Positive-ion lipid species detected in the canine cancer cell line Abram

This sample is the canine tumour cell line Abram, part of an established veterinary cancer cell line panel, cultured in RPMI 1640 with 10% fetal bovine serum. Washed pellets of one million cells were extracted with methyl-tert-butyl ether and the lipids separated by reversed-phase LC-MS with positive ionisation. The lipidome was profiled to help explain why cancer cells differ in sensitivity to ferroptosis, a form of cell death caused by peroxidation of polyunsaturated membrane lipids.

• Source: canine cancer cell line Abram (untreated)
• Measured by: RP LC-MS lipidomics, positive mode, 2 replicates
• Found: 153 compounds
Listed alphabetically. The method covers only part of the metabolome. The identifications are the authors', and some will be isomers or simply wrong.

CE 16:0; CE 16:1; CE 17:1; CE 18:1; CE 18:2; CE 18:3; CE 20:1; CE 20:2; CE 20:3; CE 20:4; CE 20:5; CE 22:3; CE 22:4; CE 22:5; CE 22:6; CE 24:4; Cer 18:0;O2/16:0; Cer 18:0;O2/22:0: detected in 1 of 2; Cer 18:0;O2/24:0.
Cer 18:0;O2/24:1; Cer 18:1;O/20:0; Cer 18:1;O/22:0: detected in 1 of 2; Cer 18:1;O/24:0; Cer 18:1;O/24:1; Cer 18:1;O2/14:0; Cer 18:1;O2/16:0; Cer 18:1;O2/18:0; Cer 18:1;O2/20:0; Cer 18:1;O2/22:0; Cer 18:1;O2/22:1: detected in 1 of 2; Cer 18:1;O2/24:0; Cer 18:1;O2/24:1; Cer 18:1;O2/26:0: detected in 1 of 2; Cer 18:1;O2/26:1; Cer 18:2;O2/16:0; Cer 18:2;O2/22:0; Cer 18:2;O2/24:0; Coenzyme Q10.
DG 14:0_16:0; DG 14:0_16:1; DG 16:0_16:0; DG 16:0_16:1; DG 16:0_17:1; DG 16:0_18:0; DG 16:0_18:1; DG 16:0_20:3; DG 16:0_20:4; DG 16:0_22:0; DG 16:0_22:1; DG 16:0_24:0; DG 16:0_24:1; DG 16:1_16:1; DG 16:1_18:1; DG 17:2_18:0; DG 18:0_18:0; DG 18:0_18:1; DG 18:0_20:2.
DG 18:0_20:4; DG 18:0_22:3 (tentative); DG 18:0_22:4; DG 18:0_22:5; DG 18:1_18:1; DG 18:1_18:2; DG 18:1_19:1; DG 18:1_20:2; DG 18:1_20:4; DG 18:1_22:1; DG 18:1_22:2; DG 18:1_22:3 (tentative); DG 18:1_22:4; DG 18:1_22:5; DG 18:1_22:6; DG 18:1_24:0; DG 18:1_24:1; DG 18:1_24:4: detected in 1 of 2; Hex2Cer 18:1;O2/16:0.
Hex2Cer 18:1;O2/22:0; Hex2Cer 18:1;O2/24:0; Hex2Cer 18:1;O2/24:1; HexCer 18:1;O2/16:0; HexCer 18:1;O2/22:0; HexCer 18:1;O2/24:0; HexCer 18:1;O2/26:0: detected in 1 of 2; HexCer 18:1;O2/26:1; HexCer 18:2;O2/16:0; SM 32:0;O2: detected in 1 of 2; SM 32:1;O2; SM 33:1;O2; SM 34:0;O2; SM 34:1;O2; SM 34:2;O2; SM 35:1;O2; SM 36:0;O2; SM 36:1;O2; SM 36:2;O2.
SM 38:0;O2; SM 38:1;O2; SM 38:2;O2; SM 40:0;O2; SM 40:1;O2; SM 41:1;O2; SM 42:1;O2; SM 42:2;O2; SM 42:3;O2; SM 44:1;O2: detected in 1 of 2; SM 44:2;O2; ST 27:1;O; ST 27:2;O; TG 12:0_12:0_16:0: detected in 1 of 2; TG 12:0_14:0_16:0; TG 13:0_14:0_16:0; TG 14:0_14:0_16:0; TG 14:0_14:0_16:1; TG 14:0_15:0_16:0.
TG 14:0_15:0_18:1; TG 14:0_15:0_18:4; TG 14:0_16:0_16:0; TG 14:0_16:0_16:1; TG 14:0_16:0_18:1; TG 14:0_16:1_17:1; TG 15:0_16:0_16:0; TG 15:0_16:0_18:1; TG 15:0_16:1_18:1; TG 16:0_16:0_16:0; TG 16:0_16:0_18:0; TG 16:0_16:0_18:1; TG 16:0_16:0_24:0: detected in 1 of 2; TG 16:0_16:1_22:6; TG 16:0_17:0_18:0; TG 16:0_18:0_18:0; TG 16:0_18:0_18:1; TG 16:0_18:0_20:0; TG 16:0_18:1_18:1.
TG 16:0_18:1_22:0: detected in 1 of 2; TG 16:0_18:1_22:1; TG 16:0_18:1_24:0: detected in 1 of 2; TG 16:0_18:1_24:1; TG 16:0_18:2_20:4; TG 16:1_18:1_20:3; TG 18:0_18:0_18:1; TG 18:0_18:1_18:1; TG 18:0_18:1_20:3; TG 18:0_18:1_24:0: detected in 1 of 2; TG 18:1_18:1_18:2; TG 18:1_18:1_20:1; TG 18:1_18:1_22:2; TG 18:1_18:1_24:0: detected in 1 of 2; TG 18:1_18:2_24:1; TG 18:1_20:1_22:3; TG 18:1_20:1_24:0: detected in 1 of 2; TG 18:1_20:1_24:1: detected in 1 of 2; TG 18:1_22:0_22:0: detected in 1 of 2.
TG 18:1_22:1_24:0: detected in 1 of 2.

Neutral lipids make up much of the list, with many triacylglycerol and diacylglycerol species alongside cholesteryl esters. Sphingolipids are well represented, including ceramides, hexosylceramides, dihexosylceramides and sphingomyelins with chains up to 44 carbons in total. Polyunsaturated species such as DG 18:1_22:6 and TG 16:0_18:2_20:4 were detected.